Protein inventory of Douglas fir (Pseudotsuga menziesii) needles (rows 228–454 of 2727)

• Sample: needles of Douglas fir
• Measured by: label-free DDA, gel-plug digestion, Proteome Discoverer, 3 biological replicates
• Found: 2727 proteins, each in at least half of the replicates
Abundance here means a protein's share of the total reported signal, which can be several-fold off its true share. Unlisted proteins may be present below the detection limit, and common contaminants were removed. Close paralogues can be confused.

228. PSME_00007414-RA heat shock 70 kDa protein, mitochondrial; 540 ppm
229. PSME_00006584-RA dihydropyrimidine dehydrogenase; 540 ppm
230. PSME_00017098-RA nucleoside diphosphate kinase 1; 540 ppm
231. PSME_00001340-RA succinate dehydrogenase; 540 ppm
232. PSME_00019246-RA monodehydroascorbate reductase, chloroplastic isoform X1; 540 ppm
233. PSME_00013240-RA NADP-dependent malic enzyme; 540 ppm
234. PSME_00033660-RA probable histone H2A.7; 540 ppm
235. PSME_00054411-RA proteasome subunit alpha type-4; 530 ppm
236. PSME_00012283-RA O-acyltransferase WSD1-like isoform X2; 530 ppm
237. PSME_00045055-RA putative 4-hydroxy-4-methyl-2-oxoglutarate aldolase 3; 520 ppm
238. PSME_00005803-RA chlorophyll a-b binding protein CP29.1, chloroplastic-like; 520 ppm
239. PSME_00017665-RA serine--glyoxylate aminotransferase; 520 ppm
240. PSME_00012922-RA probable NAD(P)H dehydrogenase (quinone) FQR1-like 1; 510 ppm
241. PSME_00015897-RA 60S ribosomal protein L23; 510 ppm
242. PSME_00024203-RA ubiquitin-like modifier-activating enzyme atg7; 510 ppm
243. PSME_00005306-RA aconitate hydratase, cytoplasmic; 510 ppm
244. PSME_00000183-RA eukaryotic translation initiation factor 2 subunit 3-like; 510 ppm
245. PSME_00004272-RA 20 kDa chaperonin, chloroplastic; 510 ppm
246. PSME_00022629-RA beta-hexosaminidase 2; 500 ppm
247. PSME_00009881-RA glucose-6-phosphate 1-dehydrogenase, cytoplasmic isoform; 500 ppm
248. PSME_00027089-RA dihydrolipoyllysine-residue succinyltransferase component of 2-oxoglutarate dehydrogenase complex 2, mitochondrial-like; 500 ppm
249. PSME_00022410-RA cysteine-rich repeat secretory protein 15-like isoform X2; 490 ppm
250. PSME_00015956-RA photosystem II stability/assembly factor HCF136, chloroplastic-like isoform X1; 490 ppm
251. PSME_00004227-RA ferredoxin-dependent glutamate synthase, chloroplastic; 490 ppm
252. PSME_00052084-RA photosystem II 22 kDa protein, chloroplastic-like; 480 ppm
253. PSME_00001652-RA NADH dehydrogenase; 480 ppm
254. PSME_00051003-RA heat shock cognate 70 kDa protein 2; 480 ppm
255. PSME_00008887-RA probable mitochondrial-processing peptidase subunit beta; 470 ppm
256. PSME_00041328-RA poly(rC)-binding-like protein; 470 ppm
257. PSME_00025958-RA sucrose-phosphatase 2-like; 470 ppm
258. PSME_00004228-RA ferredoxin-dependent glutamate synthase, chloroplastic isoform X1; 470 ppm
259. PSME_00002525-RA aldehyde dehydrogenase family 2 member B7, mitochondrial-like; 470 ppm
260. PSME_00019563-RA; 470 ppm
261. PSME_00031401-RA probable quinone oxidoreductase; 470 ppm
262. PSME_00018460-RA Plant basic secretory protein (BSP) family protein; 460 ppm
263. PSME_00048801-RA probable bifunctional methylthioribulose-1-phosphate dehydratase/enolase-phosphatase E1 1 isoform X2; 460 ppm
264. PSME_00011218-RA dnaJ homolog 1, mitochondrial-like; 460 ppm
265. PSME_00008710-RA chaperonin CPN60-like 2, mitochondrial-like; 460 ppm
266. PSME_00002038-RA protein disulfide-isomerase; 460 ppm
267. PSME_00003827-RA 3-ketoacyl-CoA thiolase 2, peroxisomal; 460 ppm
268. PSME_00055509-RA blue copper protein-like; 460 ppm
269. PSME_00006930-RA translation elongation factor G, putative; 460 ppm
270. PSME_00010183-RA Triosephosphate isomerase isoform 1; 460 ppm
271. PSME_00044639-RA 40S ribosomal protein SA; 460 ppm
272. PSME_00021596-RA U1 small nuclear ribonucleoprotein A-like isoform X1; 450 ppm
273. PSME_00004027-RA 30S ribosomal protein S1, chloroplastic-like isoform X3; 450 ppm
274. PSME_00024107-RA flavoprotein; 440 ppm
275. PSME_00031808-RA Uncharacterized protein isoform 1; 440 ppm
276. PSME_00018465-RA 50S ribosomal protein L9, chloroplastic; 440 ppm
277. PSME_00054279-RA pathogenesis-related protein PR-4-like; 430 ppm
278. PSME_00007668-RA S-formylglutathione hydrolase; 430 ppm
279. PSME_00030831-RA peroxisomal (S)-2-hydroxy-acid oxidase GLO1-like; 430 ppm
280. PSME_00011204-RA alcohol dehydrogenase 1-like; 430 ppm
281. PSME_00042744-RA photosystem I reaction center subunit XI, chloroplastic; 430 ppm
282. PSME_00045450-RA Ferredoxin-related; 420 ppm
283. PSME_00014377-RA glutathione-s-transferase theta, gst, putative; 420 ppm
284. PSME_00026047-RA disease resistance response protein 206; 420 ppm
285. PSME_00029194-RA 2-oxoglutarate-iron(II)-dependent oxygenase; 420 ppm
286. PSME_00036883-RA photosystem I P700 apoprotein A1 (chloroplast); 420 ppm
287. PSME_00035674-RA protein HHL1, chloroplastic-like isoform X2; 410 ppm
288. PSME_00013127-RA DEAD-box ATP-dependent RNA helicase 31-like; 410 ppm
289. PSME_00025843-RA syntaxin-22-like; 410 ppm
290. PSME_00012989-RA photosystem II protein D2 (chloroplast); 410 ppm
291. PSME_00045008-RA 2-methylene-furan-3-one reductase-like; 410 ppm
292. PSME_00050271-RA pyruvate kinase, cytosolic isozyme; 400 ppm
293. PSME_00030056-RA luminal-binding protein 5; 400 ppm
294. PSME_00014085-RA ribosomal protein S11 (chloroplast); 400 ppm
295. PSME_00034559-RA ribosomal protein S8 (chloroplast); 400 ppm
296. PSME_00011482-RA alpha-amylase-like; 400 ppm
297. PSME_00031568-RA quinone oxidoreductase PIG3; 400 ppm
298. PSME_00020297-RA acid phosphatase, putative; 400 ppm
299. PSME_00032248-RA probable mannitol dehydrogenase; 400 ppm
300. PSME_00013059-RA Aminopeptidase N; 400 ppm
301. PSME_00049807-RA photosystem I reaction center subunit N, chloroplastic-like; 400 ppm
302. PSME_00016408-RA heat shock 70 kDa protein 15-like; 390 ppm
303. PSME_00004511-RA KH domain-containing protein At4g18375-like isoform X2; 390 ppm
304. PSME_00007931-RA LOW QUALITY PROTEIN: presequence protease 1, chloroplastic/mitochondrial-like, partial; 390 ppm
305. PSME_00004950-RA Adenosine kinase 2; 390 ppm
306. PSME_00022708-RA lysosomal Pro-X carboxypeptidase-like; 390 ppm
307. PSME_00013419-RA dirigent protein 22-like; 390 ppm
308. PSME_00031611-RA ribulose bisphosphate carboxylase/oxygenase activase, chloroplastic isoform X1; 390 ppm
309. PSME_00037795-RA membrane steroid-binding protein 2-like; 390 ppm
310. PSME_00042228-RA granule-bound starch synthase 1, chloroplastic/amyloplastic-like isoform X3; 390 ppm
311. PSME_00034333-RA leucine aminopeptidase 1-like; 390 ppm
312. PSME_00052789-RA (RS)-norcoclaurine 6-O-methyltransferase; 380 ppm
313. PSME_00043730-RA grpE protein homolog, mitochondrial; 380 ppm
314. PSME_00044818-RA Uncharacterized protein isoform 2; 380 ppm
315. PSME_00007283-RA Cullin-associated and neddylation dissociated; 380 ppm
316. PSME_00051304-RA actin-7-like isoform X1; 380 ppm
317. PSME_00037655-RA GTP-binding nuclear protein Ran-A1; 380 ppm
318. PSME_00014971-RA probable voltage-gated potassium channel subunit beta; 380 ppm
319. PSME_00028107-RA UDP-glucose 6-dehydrogenase 4; 380 ppm
320. PSME_00016643-RA 8-hydroxygeraniol dehydrogenase-like; 380 ppm
321. PSME_00044853-RA 1-aminocyclopropane-1-carboxylate oxidase 5; 370 ppm
322. PSME_00003745-RA L-gulonolactone oxidase; 370 ppm
323. PSME_00047489-RA elongation factor 1-alpha isoform 1; 370 ppm
324. PSME_00009835-RA photosystem II 47 kDa protein (chloroplast); 370 ppm
325. PSME_00056527-RA enolase; 370 ppm
326. PSME_00021432-RA; 370 ppm
327. PSME_00016743-RA alpha-1,4 glucan phosphorylase L-2 isozyme, chloroplastic/amyloplastic; 360 ppm
328. PSME_00016110-RA ruBisCO large subunit-binding protein subunit alpha; 360 ppm
329. PSME_00011759-RA histone H3.3-like; 360 ppm
330. PSME_00050308-RA thioredoxin F-type, chloroplastic-like; 360 ppm
331. PSME_00032739-RA KH domain-containing protein At4g18375-like; 360 ppm
332. PSME_00054687-RA guanine nucleotide-binding protein subunit beta-like protein; 360 ppm
333. PSME_00006168-RA Diphosphomevalonate decarboxylase; 360 ppm
334. PSME_00000497-RA peptidyl-prolyl cis-trans isomerase CYP38, chloroplastic; 360 ppm
335. PSME_00055415-RA red chlorophyll catabolite reductase; 360 ppm
336. PSME_00021535-RA aspartate-semialdehyde dehydrogenase; 360 ppm
337. PSME_00040603-RA short-chain dehydrogenase reductase 2a-like; 360 ppm
338. PSME_00031342-RA probable aldo-keto reductase 1-like; 360 ppm
339. PSME_00027607-RA tubulin beta-1 chain; 360 ppm
340. PSME_00006320-RA glutathione reductase, cytosolic; 360 ppm
341. PSME_00025749-RA proliferation-associated protein 2G4 isoform X1; 350 ppm
342. PSME_00017679-RA protein SGT1 homolog; 350 ppm
343. PSME_00053443-RA 2-Cys peroxiredoxin BAS1, chloroplastic; 350 ppm
344. PSME_00047236-RA probable phosphoglucomutase-2 isoform X3; 350 ppm
345. PSME_00007725-RA cell division cycle protein 48 homolog; 350 ppm
346. PSME_00034056-RA omega-hydroxypalmitate O-feruloyl transferase-like isoform X2; 350 ppm
347. PSME_00035160-RA 4-coumarate--CoA ligase-like 7; 350 ppm
348. PSME_00016025-RA peroxidase 12; 350 ppm
349. PSME_00052472-RA scopoletin glucosyltransferase; 340 ppm
350. PSME_00010812-RA endoplasmin homolog; 340 ppm
351. PSME_00029904-RA bifunctional aspartate aminotransferase and glutamate/aspartate-prephenate aminotransferase-like; 340 ppm
352. PSME_00004775-RA peptide methionine sulfoxide reductase A1-like; 340 ppm
353. PSME_00027175-RA hydroxymethylglutaryl-CoA synthase-like isoform X2; 340 ppm
354. PSME_00021389-RA mitochondrial phosphate carrier protein 3, mitochondrial; 340 ppm
355. PSME_00036946-RA KH domain-containing protein At4g18375-like; 340 ppm
356. PSME_00046745-RA malate dehydrogenase, mitochondrial-like; 340 ppm
357. PSME_00019526-RA selenium-binding protein 1; 340 ppm
358. PSME_00016010-RA phosphoserine aminotransferase 1, chloroplastic-like; 340 ppm
359. PSME_00016811-RA pyruvate dehydrogenase E1 component subunit alpha, mitochondrial-like; 340 ppm
360. PSME_00045047-RA protein YLS2-like; 340 ppm
361. PSME_00032181-RA superoxide dismutase; 340 ppm
362. PSME_00004528-RA cytochrome c1-2, heme protein, mitochondrial; 340 ppm
363. PSME_00001971-RA H(\+)-transporting atpase plant/fungi plasma membrane type, putative; 340 ppm
364. PSME_00014522-RA glutathione S-transferase U17-like isoform X2; 330 ppm
365. PSME_00016707-RA ubiquitin-activating enzyme E1 2; 330 ppm
366. PSME_00001582-RA succinyl-CoA ligase; 330 ppm
367. PSME_00002058-RA UTP--glucose-1-phosphate uridylyltransferase-like; 330 ppm
368. PSME_00015869-RA thioredoxin-like protein; 330 ppm
369. PSME_00037696-RA Dihydrolipoamide acetyltransferase component of pyruvate dehydrogenase isoform 3; 330 ppm
370. PSME_00000801-RA cyclophilin, putative; 330 ppm
371. PSME_00035611-RA phosphoglucomutase, putative; 330 ppm
372. PSME_00008919-RA uninformative; 320 ppm
373. PSME_00047747-RA serine hydroxymethyltransferase 4; 320 ppm
374. PSME_00024118-RA Rubredoxin family protein; 320 ppm
375. PSME_00040896-RA NADH dehydrogenase; 320 ppm
376. PSME_00022272-RA 3-ketoacyl-acyl carrier protein synthase I isoform 1; 320 ppm
377. PSME_00033862-RA cell division cycle protein 48 homolog; 320 ppm
378. PSME_00000629-RA chorismate synthase, chloroplastic isoform X2; 320 ppm
379. PSME_00025544-RA putative glucose-6-phosphate 1-epimerase; 320 ppm
380. PSME_00055723-RA 50S ribosomal protein L31, chloroplastic; 320 ppm
381. PSME_00034776-RA protein SRG1-like; 320 ppm
382. PSME_00037724-RA malate dehydrogenase, chloroplastic; 320 ppm
383. PSME_00006679-RA alcohol dehydrogenase class-3-like; 310 ppm
384. PSME_00045849-RA probable aldo-keto reductase 2; 310 ppm
385. PSME_00009806-RA zeaxanthin epoxidase, chloroplastic-like; 310 ppm
386. PSME_00025197-RA protein notum homolog; 310 ppm
387. PSME_00014107-RA chaperone protein ClpB3, chloroplastic; 310 ppm
388. PSME_00001070-RA Alcohol dehydrogenase 1; 310 ppm
389. PSME_00056369-RA 50S ribosomal protein L6, chloroplastic-like; 300 ppm
390. PSME_00051470-RA hydroxyphenylpyruvate reductase-like, partial; 300 ppm
391. PSME_00029871-RA 28 kDa ribonucleoprotein, chloroplastic-like; 300 ppm
392. PSME_00035517-RA coatomer subunit epsilon-1; 300 ppm
393. PSME_00005192-RA ATP binding protein, putative; 300 ppm
394. PSME_00037675-RA glutathione S-transferase U17-like isoform X2; 300 ppm
395. PSME_00033899-RA protein FLX-like 3; 290 ppm
396. PSME_00038561-RA phosphoglycerate kinase; 290 ppm
397. PSME_00020277-RA ATP synthase subunit O, mitochondrial-like; 290 ppm
398. PSME_00031680-RA delta-aminolevulinic acid dehydratase, chloroplastic isoform X1; 290 ppm
399. PSME_00004599-RA alanine--glyoxylate aminotransferase 2 homolog 1, mitochondrial; 290 ppm
400. PSME_00018627-RA lactoylglutathione lyase isoform X1; 290 ppm
401. PSME_00029276-RA cysteine proteinase RD19a-like; 290 ppm
402. PSME_00030932-RA probable serine/threonine-protein kinase At5g41260; 290 ppm
403. PSME_00025735-RA 50S ribosomal protein L11, chloroplastic isoform X2; 280 ppm
404. PSME_00017716-RA serine hydroxymethyltransferase 4-like; 280 ppm
405. PSME_00034734-RA 40S ribosomal protein S17; 280 ppm
406. PSME_00020559-RA 40S ribosomal protein S27-2; 280 ppm
407. PSME_00016340-RA alpha-mannosidase 2x; 280 ppm
408. PSME_00032617-RA aspartic proteinase nepenthesin-2-like; 280 ppm
409. PSME_00003425-RA naringenin,2-oxoglutarate 3-dioxygenase-like; 280 ppm
410. PSME_00011032-RA gamma aminobutyrate transaminase 3, chloroplastic; 280 ppm
411. PSME_00030425-RA Protein disulfide-isomerase; 280 ppm
412. PSME_00012512-RA NAD-dependent malic enzyme 62 kDa isoform, mitochondrial; 280 ppm
413. PSME_00010153-RA; 280 ppm
414. PSME_00017712-RA peroxisomal fatty acid beta-oxidation multifunctional protein AIM1; 280 ppm
415. PSME_00040188-RA mitochondrial phosphate carrier protein 3, mitochondrial; 270 ppm
416. PSME_00029905-RA bifunctional aspartate aminotransferase and glutamate/aspartate-prephenate aminotransferase; 270 ppm
417. PSME_00012513-RA glutamate decarboxylase 1; 270 ppm
418. PSME_00011671-RA exportin-7 isoform X1; 270 ppm
419. PSME_00036722-RA probable linoleate 9S-lipoxygenase 5; 270 ppm
420. PSME_00023734-RA T-complex protein 1 subunit delta-like; 270 ppm
421. PSME_00037656-RA 31 kDa ribonucleoprotein, chloroplastic-like; 270 ppm
422. PSME_00046026-RA laccase-7-like; 270 ppm
423. PSME_00030732-RA 60S ribosomal protein L5; 270 ppm
424. PSME_00007702-RA 60S ribosomal protein L28-2-like; 270 ppm
425. PSME_00049168-RA UBA and UBX domain-containing protein At4g15410; 270 ppm
426. PSME_00010289-RA succinate dehydrogenase; 270 ppm
427. PSME_00007624-RA N-terminal nucleophile aminohydrolases (Ntn hydrolases) superfamily protein isoform 1; 260 ppm
428. PSME_00003877-RA sucrose synthase 2; 260 ppm
429. PSME_00017817-RA 40S ribosomal protein S14; 260 ppm
430. PSME_00001196-RA proteasome subunit beta type-5; 260 ppm
431. PSME_00022761-RA quinone oxidoreductase-like protein 2 homolog; 260 ppm
432. PSME_00017172-RA probable aldo-keto reductase 1 isoform X3; 260 ppm
433. PSME_00013276-RA Glutathione synthetase 2 isoform 1; 260 ppm
434. PSME_00012606-RA NAP1-related protein 2-like; 260 ppm
435. PSME_00016742-RA alpha-1,4 glucan phosphorylase L isozyme, chloroplastic/amyloplastic; 260 ppm
436. PSME_00022285-RA; 260 ppm
437. PSME_00053053-RA (RS)-norcoclaurine 6-O-methyltransferase; 260 ppm
438. PSME_00021059-RA glucose-6-phosphate isomerase 1, chloroplastic; 260 ppm
439. PSME_00025090-RA probable L-ascorbate peroxidase 4-like; 260 ppm
440. PSME_00035043-RA hydroxyacyl-ACP Dehydrase; 260 ppm
441. PSME_00002003-RA soluble inorganic pyrophosphatase 6, chloroplastic-like; 250 ppm
442. PSME_00016232-RA endoglucanase 23-like; 250 ppm
443. PSME_00031612-RA uninformative; 250 ppm
444. PSME_00032993-RA serine carboxypeptidase 24-like isoform X1; 250 ppm
445. PSME_00010418-RA Carbonic anhydrase 2, CA2 isoform 1; 250 ppm
446. PSME_00044176-RA putative UDP-rhamnose:rhamnosyltransferase 1; 250 ppm
447. PSME_00042465-RA uninformative; 250 ppm
448. PSME_00032790-RA formate--tetrahydrofolate ligase-like; 250 ppm
449. PSME_00027173-RA; 250 ppm
450. PSME_00031234-RA bifunctional 3-dehydroquinate dehydratase/shikimate dehydrogenase, chloroplastic-like; 250 ppm
451. PSME_00002432-RA ATPase family AAA domain-containing protein 3-like; 250 ppm
452. PSME_00000862-RA glutathione S-transferase L3-like isoform X1; 250 ppm
453. PSME_00014113-RA WD-40 repeat-containing protein MSI1; 250 ppm
454. PSME_00015545-RA elongation factor Tu, mitochondrial-like isoform X1; 250 ppm